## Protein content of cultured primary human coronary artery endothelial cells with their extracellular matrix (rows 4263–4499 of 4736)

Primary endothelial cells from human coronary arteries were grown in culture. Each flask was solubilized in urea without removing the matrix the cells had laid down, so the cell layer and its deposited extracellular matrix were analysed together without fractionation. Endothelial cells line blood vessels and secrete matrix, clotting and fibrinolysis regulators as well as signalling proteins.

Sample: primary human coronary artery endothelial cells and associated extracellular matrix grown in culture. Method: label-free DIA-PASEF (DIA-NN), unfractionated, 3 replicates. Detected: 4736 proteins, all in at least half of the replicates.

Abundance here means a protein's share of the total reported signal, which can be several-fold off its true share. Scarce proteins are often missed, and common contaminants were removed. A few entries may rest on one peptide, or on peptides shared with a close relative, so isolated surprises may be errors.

| symbol | protein | amount (ppm) |
| --- | --- | --- |
| DIMT1 | Dimethyladenosine transferase | 8.2 |
| IFFO2 | Intermediate filament family orphan 2 | 8.2 |
| SAP30 | Histone deacetylase complex subunit SAP30 | 8.2 |
| CSNK1A1/CSNK1A1L | Casein kinase I isoform alpha | 8.1 |
| INTS14 | Integrator complex subunit 14 | 8.1 |
| MKRN1 | E3 ubiquitin-protein ligase makorin-1 | 8.1 |
| YEATS4 | YEATS domain-containing protein 4 | 8.1 |
| GATAD1 | GATA zinc finger domain-containing protein 1 | 8.1 |
| TRAF3IP1 | TRAF3-interacting protein 1 | 8.1 |
| POLD1 | DNA polymerase delta catalytic subunit | 8.1 |
| NAT1 | Arylamine N-acetyltransferase 1 | 8.1 |
| PIGS | GPI-anchor transamidase component PIGS | 8.1 |
| UXS1 | UDP-glucuronic acid decarboxylase 1 | 8.1 |
| USP39 | Ubiquitin carboxyl-terminal hydrolase 39 | 8 |
| MMAA | Methylmalonic aciduria type A protein, mitochondrial | 8 |
| SMARCB1 | SWI/SNF-related matrix-associated actin-dependent regulator of chromatin subfamily B member 1 | 8 |
| MEAK7 | MTOR-associated protein MEAK7 | 8 |
| B2M | Beta-2-microglobulin | 8 |
| MINK1 | Misshapen-like kinase 1 | 8 |
| CHCHD5 | Coiled-coil-helix-coiled-coil-helix domain-containing protein 5 | 8 |
| CDC16 | Cell division cycle protein 16 homolog | 8 |
| MT1F | Metallothionein-1F | 8 |
| THEM4 | Acyl-coenzyme A thioesterase THEM4 | 8 |
| PIP4K2B | Phosphatidylinositol 5-phosphate 4-kinase type-2 beta | 8 |
| MRPL32 | Large ribosomal subunit protein bL32m | 7.9 |
| GBA2 | Non-lysosomal glucosylceramidase | 7.9 |
| DPP8 | Dipeptidyl peptidase 8 | 7.9 |
| CA13 | Carbonic anhydrase 13 | 7.9 |
| XPO7 | Exportin-7 | 7.9 |
| TECPR1 | Tectonin beta-propeller repeat-containing protein 1 | 7.9 |
| GMIP | GEM-interacting protein | 7.9 |
| ITPR2 | Inositol 1,4,5-trisphosphate-gated calcium channel ITPR2 | 7.8 |
| POLD4 | DNA polymerase delta subunit 4 | 7.8 |
| SH3BP4 | SH3 domain-binding protein 4 | 7.8 |
| ATG4A | Cysteine protease ATG4A | 7.8 |
| PLAUR | Urokinase plasminogen activator surface receptor | 7.8 |
| DOCK4 | Dedicator of cytokinesis protein 4 | 7.8 |
| RASA3 | Ras GTPase-activating protein 3 | 7.8 |
| DIAPH2 | Protein diaphanous homolog 2 | 7.8 |
| TRNAU1AP | tRNA selenocysteine 1-associated protein 1 | 7.8 |
| UBL7 | Ubiquitin-like protein 7 | 7.8 |
| GNG11 | Guanine nucleotide-binding protein G(I)/G(S)/G(O) subunit gamma-11 | 7.8 |
| MTFR1 | Mitochondrial fission regulator 1 | 7.8 |
| SPEN | Msx2-interacting protein | 7.7 |
| ANKMY2 | Ankyrin repeat and MYND domain-containing protein 2 | 7.7 |
| EGFL7 | Epidermal growth factor-like protein 7 | 7.7 |
| FRMD8 | FERM domain-containing protein 8 | 7.7 |
| ZNF787 | Zinc finger protein 787 | 7.7 |
| EHMT2 | Histone-lysine N-methyltransferase EHMT2 | 7.7 |
| SPHK1 | Sphingosine kinase 1 | 7.7 |
| MAP4K2 | Mitogen-activated protein kinase kinase kinase kinase 2 | 7.7 |
| RIOX2 | Ribosomal oxygenase 2 | 7.6 |
| SH3BP5L | SH3 domain-binding protein 5-like | 7.6 |
| PITPNM1 | Membrane-associated phosphatidylinositol transfer protein 1 | 7.6 |
| HYPK | Huntingtin-interacting protein K | 7.6 |
| ARNT | Aryl hydrocarbon receptor nuclear translocator | 7.6 |
| TGS1 | Trimethylguanosine synthase | 7.6 |
| FKBPL | FK506-binding protein-like | 7.6 |
| GJA1 | Gap junction alpha-1 protein | 7.6 |
| VAC14 | Protein VAC14 homolog | 7.6 |
| OLFML2B | Olfactomedin-like protein 2B | 7.6 |
| CHAC2 | Glutathione-specific gamma-glutamylcyclotransferase 2 | 7.5 |
| ATAT1 | Alpha-tubulin N-acetyltransferase 1 | 7.5 |
| MTX1 | Metaxin-1 | 7.5 |
| CDK2 | Cyclin-dependent kinase 2 | 7.5 |
| PUM3 | Pumilio homolog 3 | 7.5 |
| UBE2G1 | Ubiquitin-conjugating enzyme E2 G1 | 7.5 |
| BAG1 | BAG family molecular chaperone regulator 1 | 7.4 |
| HAUS3 | HAUS augmin-like complex subunit 3 | 7.4 |
| UIMC1 | BRCA1-A complex subunit RAP80 | 7.4 |
| KIN | DNA/RNA-binding protein KIN17 | 7.4 |
| BAIAP2 | BAR/IMD domain-containing adapter protein 2 | 7.4 |
| BIRC6 | Dual E2 ubiquitin-conjugating enzyme/E3 ubiquitin-protein ligase BIRC6 | 7.4 |
| TSKU | Tsukushi | 7.4 |
| MTMR14 | Phosphatidylinositol-3,5-bisphosphate 3-phosphatase MTMR14 | 7.4 |
| PPP1R21 | Protein phosphatase 1 regulatory subunit 21 | 7.4 |
| TBK1 | Serine/threonine-protein kinase TBK1 | 7.3 |
| RFC1 | Replication factor C subunit 1 | 7.3 |
| CRELD1 | Protein disulfide isomerase CRELD1 | 7.3 |
| PIGT | GPI-anchor transamidase component PIGT | 7.3 |
| SDCCAG8 | Serologically defined colon cancer antigen 8 | 7.3 |
| CHM | Rab proteins geranylgeranyltransferase component A 1 | 7.3 |
| CDNF | Cerebral dopamine neurotrophic factor | 7.3 |
| MAPKAP1 | Target of rapamycin complex 2 subunit MAPKAP1 | 7.2 |
| EVL | Ena/VASP-like protein | 7.2 |
| NDUFB8 | NADH dehydrogenase [ubiquinone] 1 beta subcomplex subunit 8, mitochondrial | 7.2 |
| GSK3A | Glycogen synthase kinase-3 alpha | 7.2 |
| AUH | Methylglutaconyl-CoA hydratase, mitochondrial | 7.2 |
| COG4 | Conserved oligomeric Golgi complex subunit 4 | 7.2 |
| NDUFAF8 | NADH dehydrogenase [ubiquinone] 1 alpha subcomplex assembly factor 8 | 7.2 |
| RCHY1 | RING finger and CHY zinc finger domain-containing protein 1 | 7.2 |
| RFXAP | Regulatory factor X-associated protein | 7.2 |
| MAVS | Mitochondrial antiviral-signaling protein | 7.2 |
| ZNF768 | Zinc finger protein 768 | 7.2 |
| HIGD2A | HIG1 domain family member 2A, mitochondrial | 7.2 |
| NDC80 | Kinetochore protein NDC80 homolog | 7.2 |
| GNE | Bifunctional UDP-N-acetylglucosamine 2-epimerase/N-acetylmannosamine kinase | 7.1 |
| TRIM27 | Zinc finger protein RFP | 7.1 |
| HYCC1 | Hyccin | 7.1 |
| R3HDM1 | R3H domain-containing protein 1 | 7.1 |
| CADPS2 | Calcium-dependent secretion activator 2 | 7.1 |
| FOXRED1 | FAD-dependent oxidoreductase domain-containing protein 1 | 7 |
| VRK1 | Serine/threonine-protein kinase VRK1 | 7 |
| MALSU1 | Mitochondrial assembly of ribosomal large subunit protein 1 | 7 |
| GABARAP/GABARAPL1 | Gamma-aminobutyric acid receptor-associated protein | 7 |
| AKT3 | RAC-gamma serine/threonine-protein kinase | 7 |
| WAPL | Wings apart-like protein homolog | 7 |
| CYRIA | CYFIP-related Rac1 interactor A | 7 |
| FEZ1 | Fasciculation and elongation protein zeta-1 | 7 |
| COG3 | Conserved oligomeric Golgi complex subunit 3 | 7 |
| ITPKB | Inositol-trisphosphate 3-kinase B | 7 |
| HIF1AN | Hypoxia-inducible factor 1-alpha inhibitor | 7 |
| PEG10 | Retrotransposon-derived protein PEG10 | 7 |
| RBMX2 | RNA-binding motif protein, X-linked 2 | 7 |
| ERCC1 | DNA excision repair protein ERCC-1 | 7 |
| PTAR1 | Protein prenyltransferase alpha subunit repeat-containing protein 1 | 6.9 |
| IFT46 | Intraflagellar transport protein 46 homolog | 6.9 |
| TLE3 | Transducin-like enhancer protein 3 | 6.9 |
| PPP1R37 | Protein phosphatase 1 regulatory subunit 37 | 6.9 |
| CUEDC1 | CUE domain-containing protein 1 | 6.9 |
| PRKRIP1 | PRKR-interacting protein 1 | 6.9 |
| TPBG | Trophoblast glycoprotein | 6.9 |
| YARS2 | Tyrosine--tRNA ligase, mitochondrial | 6.9 |
| QRICH1 | Transcriptional regulator QRICH1 | 6.8 |
| MKLN1 | Muskelin | 6.8 |
| PROSER2 | Proline and serine-rich protein 2 | 6.8 |
| RMND1 | Required for meiotic nuclear division protein 1 homolog | 6.8 |
| TGFBRAP1 | Transforming growth factor-beta receptor-associated protein 1 | 6.8 |
| PARG | Poly(ADP-ribose) glycohydrolase | 6.8 |
| NOL9 | Polynucleotide 5'-hydroxyl-kinase NOL9 | 6.8 |
| OTUD5 | OTU domain-containing protein 5 | 6.8 |
| TRIM44 | Tripartite motif-containing protein 44 | 6.8 |
| SOX18 | Transcription factor SOX-18 | 6.8 |
| MICU1 | Calcium uptake protein 1, mitochondrial | 6.8 |
| TAF5 | Transcription initiation factor TFIID subunit 5 | 6.8 |
| EFEMP2 | EGF-containing fibulin-like extracellular matrix protein 2 | 6.7 |
| TUBGCP2 | Gamma-tubulin complex component 2 | 6.7 |
| BRMS1 | Breast cancer metastasis-suppressor 1 | 6.7 |
| FNDC3A | Fibronectin type-III domain-containing protein 3A | 6.7 |
| IKBKB | Inhibitor of nuclear factor kappa-B kinase subunit beta | 6.7 |
| TTC27 | Tetratricopeptide repeat protein 27 | 6.7 |
| MTMR12 | Myotubularin-related protein 12 | 6.7 |
| ADD3 | Gamma-adducin | 6.7 |
| BRD2 | Bromodomain-containing protein 2 | 6.7 |
| HAUS8 | HAUS augmin-like complex subunit 8 | 6.7 |
| FN3K | Fructosamine-3-kinase | 6.7 |
| NUBPL | Iron-sulfur cluster transfer protein NUBPL | 6.7 |
| COQ8B | Atypical kinase COQ8B, mitochondrial | 6.7 |
| CTSS | Cathepsin S | 6.6 |
| LRRC8A | Volume-regulated anion channel subunit LRRC8A | 6.6 |
| RCL1 | RNA 3'-terminal phosphate cyclase-like protein | 6.6 |
| ARHGAP5 | Rho GTPase-activating protein 5 | 6.6 |
| ARVCF | Splicing regulator ARVCF | 6.6 |
| OTUD7B | OTU domain-containing protein 7B | 6.6 |
| RGCC | Regulator of cell cycle RGCC | 6.6 |
| ZNF830 | Zinc finger protein 830 | 6.6 |
| GNL3L | Guanine nucleotide-binding protein-like 3-like protein | 6.6 |
| UBE2S | Ubiquitin-conjugating enzyme E2 S | 6.5 |
| MRPS17 | Small ribosomal subunit protein uS17m | 6.5 |
| GLMN | Glomulin | 6.5 |
| MET | Hepatocyte growth factor receptor | 6.5 |
| B4GALT5 | Beta-1,4-galactosyltransferase 5 | 6.5 |
| TNFRSF10D | Tumor necrosis factor receptor superfamily member 10D | 6.5 |
| RGP1 | RAB6A-GEF complex partner protein 2 | 6.5 |
| APBA2 | Amyloid-beta A4 precursor protein-binding family A member 2 | 6.5 |
| BICD1 | Protein bicaudal D homolog 1 | 6.5 |
| P4HA3 | Prolyl 4-hydroxylase subunit alpha-3 | 6.4 |
| PRMT3 | Protein arginine N-methyltransferase 3 | 6.4 |
| NXT1 | NTF2-related export protein 1 | 6.4 |
| SESTD1 | SEC14 domain and spectrin repeat-containing protein 1 | 6.4 |
| CSRP2 | Cysteine and glycine-rich protein 2 | 6.4 |
| NELFCD | Negative elongation factor C/D | 6.4 |
| GNPDA2 | Glucosamine-6-phosphate deaminase 2 | 6.4 |
| NOA1 | Nitric oxide-associated protein 1 | 6.4 |
| SLC25A1 | Tricarboxylate transport protein, mitochondrial | 6.4 |
| FLAD1 | FAD synthase | 6.4 |
| PCYOX1L | Prenylcysteine oxidase 1-like | 6.4 |
| GBP1 | Guanylate-binding protein 1 | 6.4 |
| WASHC2C | WASH complex subunit 2C | 6.4 |
| CES2 | Cocaine esterase | 6.4 |
| CUEDC2 | CUE domain-containing protein 2 | 6.3 |
| ANKRD28 | Serine/threonine-protein phosphatase 6 regulatory ankyrin repeat subunit A | 6.3 |
| SYNE1 | Nesprin-1 | 6.3 |
| MIOS | GATOR2 complex protein MIOS | 6.3 |
| PYROXD1 | Pyridine nucleotide-disulfide oxidoreductase domain-containing protein 1 | 6.3 |
| COA6 | Cytochrome c oxidase assembly factor 6 homolog | 6.3 |
| PAM16 | Mitochondrial import inner membrane translocase subunit TIM16 | 6.3 |
| MOCS1 | Molybdenum cofactor biosynthesis protein 1 | 6.3 |
| MEAF6 | Chromatin modification-related protein MEAF6 | 6.3 |
| DAB2IP | Disabled homolog 2-interacting protein | 6.2 |
| FRY | Protein furry homolog | 6.2 |
| PNO1 | RNA-binding protein PNO1 | 6.2 |
| CHCHD4 | Mitochondrial intermembrane space import and assembly protein 40 | 6.2 |
| ARF5 | ADP-ribosylation factor 5 | 6.2 |
| BCS1L | Mitochondrial chaperone BCS1 | 6.2 |
| HSDL1 | Inactive hydroxysteroid dehydrogenase-like protein 1 | 6.2 |
| FOXO3 | Forkhead box protein O3 | 6.2 |
| EPB41L5 | Band 4.1-like protein 5 | 6.1 |
| GAN | Gigaxonin | 6.1 |
| ARID4B | AT-rich interactive domain-containing protein 4B | 6.1 |
| PAAT | ATPase PAAT | 6.1 |
| NKTR | NK-tumor recognition protein | 6.1 |
| FUOM | Fucose mutarotase | 6.1 |
| C5orf22 | UPF0489 protein C5orf22 | 6.1 |
| SYMPK | Symplekin | 6.1 |
| DLG5 | Disks large homolog 5 | 6 |
| PMM1 | Phosphomannomutase 1 | 6 |
| DDX54 | ATP-dependent RNA helicase DDX54 | 6 |
| C8orf33 | UPF0488 protein C8orf33 | 6 |
| FIBP | Acidic fibroblast growth factor intracellular-binding protein | 5.9 |
| TAF4 | Transcription initiation factor TFIID subunit 4 | 5.9 |
| NCOA7 | Nuclear receptor coactivator 7 | 5.9 |
| ZNF639 | Zinc finger protein 639 | 5.9 |
| CUL1 | Cullin-1 | 5.9 |
| DNTTIP1 | Deoxynucleotidyltransferase terminal-interacting protein 1 | 5.9 |
| TRMT61B | tRNA (adenine(58)-N(1))-methyltransferase, mitochondrial | 5.9 |
| EGF | Pro-epidermal growth factor | 5.9 |
| MIF4GD | MIF4G domain-containing protein | 5.8 |
| GPATCH1 | G patch domain-containing protein 1 | 5.8 |
| IRF9 | Interferon regulatory factor 9 | 5.8 |
| HMCES | Abasic site processing protein HMCES | 5.8 |
| GLMP | Glycosylated lysosomal membrane protein | 5.8 |
| TYW5 | tRNA wybutosine-synthesizing protein 5 | 5.8 |
| HMG20B | SWI/SNF-related matrix-associated actin-dependent regulator of chromatin subfamily E member 1-related | 5.8 |
| CNOT10 | CCR4-NOT transcription complex subunit 10 | 5.8 |
| RPF2 | Ribosome production factor 2 homolog | 5.8 |
| CEP89 | Centrosomal protein of 89 kDa | 5.8 |
| TRMT6 | tRNA (adenine(58)-N(1))-methyltransferase non-catalytic subunit TRM6 | 5.7 |
| ACTR5 | Actin-related protein 5 | 5.7 |
| NOL8 | Nucleolar protein 8 | 5.6 |
| CLASP1 | CLIP-associating protein 1 | 5.6 |
| ZMYM3 | Zinc finger MYM-type protein 3 | 5.6 |
| GINS2 | DNA replication complex GINS protein PSF2 | 5.6 |
| MAP3K11 | Mitogen-activated protein kinase kinase kinase 11 | 5.6 |
| NBR1 | Next to BRCA1 gene 1 protein | 5.6 |
| STXBP5 | Syntaxin-binding protein 5 | 5.6 |
| MFF | Mitochondrial fission factor | 5.6 |